Pinin (PNN) in Gallus gallus [E1C2F2]

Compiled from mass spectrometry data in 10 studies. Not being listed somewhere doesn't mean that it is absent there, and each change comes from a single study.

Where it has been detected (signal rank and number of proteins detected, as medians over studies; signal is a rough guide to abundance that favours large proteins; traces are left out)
  brain | rank 1100 of 6300 (1 study)
  DT40 cells | rank 1000 of 5100 (2 studies, 690 to 1400)
  bursa of Fabricius (Gallus gallus with Reticuloendotheliosis virus) | rank 1100 of 5600 (1 study)
  chondrogenic micromass culture | rank 1200 of 5900 (1 study)
  midbrain | rank 1700 of 5800 (1 study)
  embryonic fibroblasts | rank 1300 of 2300 (1 study)
  liver | rank 2400 of 5300 (1 study)

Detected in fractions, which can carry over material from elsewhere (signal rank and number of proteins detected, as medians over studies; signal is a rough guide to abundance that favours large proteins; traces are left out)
  DT40 cells, chromatin | rank 190 of 4200 (1 study)

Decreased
  chondrogenic micromass cultures from chicken embryonic limb bud chondroprogenitor cells | day 6 vs day 1 of chondrogenic culture | 2.7x (n=3)

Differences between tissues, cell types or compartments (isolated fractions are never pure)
  Gallus gallus embryo cells | migrasomes (collagen) vs cell body | 3.3x lower (n=3)
  Gallus gallus embryo cells | migrasomes (trypsin) vs cell body | 3x lower (n=2)

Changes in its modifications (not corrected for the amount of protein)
  S445 phosphorylation (E1C2F2): chicken embryos (blastoderm) | 4 h incubation at 37.8 °C vs diapause | 1.4x higher (n=3)
  S66 phosphorylation (E1C2F2): chicken embryos (blastoderm) | 4 h incubation at 37.8 °C vs diapause | 2.1x lower (n=3)
  S666 phosphorylation (E1C2F2): chicken embryos (blastoderm) | diapause (cold storage at 16 °C for about a week) vs fresh | 1.5x lower (n=3)
  S666 phosphorylation (E1C2F2): chicken embryos (blastoderm) | 4 h incubation at 37.8 °C vs diapause | 1.3x higher (n=3)